== Polar metabolites in human SEM acute lymphoblastic leukaemia cells carrying a control intergenic sgRNA ==

SEM is a human B-cell acute lymphoblastic leukaemia cell line. These cells expressed Cas9 with a guide RNA aimed at an intergenic site, so they serve as a genome-editing control. They were sorted for normal expression of the copper importer SLC31A1, expanded in RPMI-1640 with fetal bovine serum, and extracted with methanol for targeted HILIC LC-MS.

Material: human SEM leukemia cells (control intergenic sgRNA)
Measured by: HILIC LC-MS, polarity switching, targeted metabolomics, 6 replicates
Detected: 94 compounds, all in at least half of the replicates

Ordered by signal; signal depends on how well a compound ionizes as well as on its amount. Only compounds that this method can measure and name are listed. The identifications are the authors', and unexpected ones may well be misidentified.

rank,metabolite,seen in
1,Phosphocholine,6/6
2,Glyceric acid,6/6
3,Proline,6/6
4,Glycerophosphocholine,6/6
5,Glutamine,6/6
6,Arginine,6/6
7,Betaine,6/6
8,Glutamic acid,6/6
9,Creatine,6/6
10,Isoleucine,6/6
11,Leucine,6/6
12,Malic acid,6/6
13,Citric acid,6/6
14,trans-Urocanic acid,6/6
15,Histidine,6/6
16,Lactic acid,6/6
17,Carnitine,6/6
18,Methionine sulfoxide,6/6
19,Glutathione,6/6
20,S-Adenosylmethionine,6/6
21,ATP,6/6
22,Valine,6/6
23,Tyrosine,6/6
24,CAR 2:0,6/6
25,Palmitic acid,4/6
26,Asparagine,6/6
27,Methionine,6/6
28,Alanine,6/6
29,CAR 4:0,6/6
30,Taurine,6/6
31,Threonine,6/6
32,Pyridoxine,6/6
33,Serine,6/6
34,Nicotinamide,6/6
35,beta-Alanine,6/6
36,NAD+,6/6
37,2-Oxoglutaric acid,6/6
38,Creatinine,6/6
39,N-Acetylglutamic acid,6/6
40,UTP,6/6
41,Fumaric acid,6/6
42,Tryptophan,6/6
43,Succinic acid,6/6
44,Lysine,6/6
45,Pyridoxal,6/6
46,Glycine,6/6
47,ADP,6/6
48,Aspartic acid,6/6
49,UDP-GlcNAc,6/6
50,Ornithine,6/6
51,Asymmetric dimethylarginine,6/6
52,cis-Aconitic acid,6/6
53,Choline,6/6
54,Argininosuccinic acid,6/6
55,GTP,6/6
56,3-Methyl-2-oxovaleric acid,6/6
57,Citrulline,6/6
58,CTP,6/6
59,Orotic acid,4/6
60,N-Acetylaspartic acid,6/6
61,NADH,6/6
62,S-Adenosylhomocysteine,6/6
63,Ureidosuccinic acid,6/6
64,5'-Methylthioadenosine,6/6
65,CAR 3:0,6/6
66,Glycerol 3-phosphate,6/6
67,Itaconic acid,3/6
68,Hypotaurine,6/6
69,Acetyl-CoA,6/6
70,Cystathionine,6/6
71,NADPH,6/6
72,AMP,6/6
73,UDP,6/6
74,Glutathione disulfide,6/6
75,GDP,6/6
76,3-Phosphoglyceric acid,6/6
77,Cystine,6/6
78,Carnosine,6/6
79,Homocitrulline,6/6
80,Dihydroorotic acid,6/6
81,Saccharopine,6/6
82,Xanthine,6/6
83,NADP+,6/6
84,Succinyl-CoA,6/6
85,FAD,6/6
86,Phosphoenolpyruvic acid,6/6
87,Fructose 6-phosphate or Glucose 1-phosphate,6/6
88,dATP,6/6
89,CDP,6/6
90,Sedoheptulose 7-phosphate,6/6
91,UMP,6/6
92,DHAP,6/6
93,IMP,6/6
94,GMP,6/6

Choline-pathway metabolites (phosphocholine, glycerophosphocholine, betaine) sit near the top together with free amino acids such as proline, glutamine and arginine. Pyridoxine is a component of the culture medium and may partly reflect uptake from it.